# Canis lupus SMC2 – Structural maintenance of chromosomes protein

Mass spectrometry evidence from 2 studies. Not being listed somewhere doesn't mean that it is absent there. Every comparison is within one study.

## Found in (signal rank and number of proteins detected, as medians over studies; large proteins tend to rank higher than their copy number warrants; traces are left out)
• SI-6 cells (Canis lupus familiaris with Influenza A virus)  no. 670 of 1300 (1 study)
• MDCK cells (Canis lupus familiaris with Influenza A virus)  no. 680 of 1300 (1 study)
• endothelial colony-forming cells  no. 2300 of 7200 (1 study)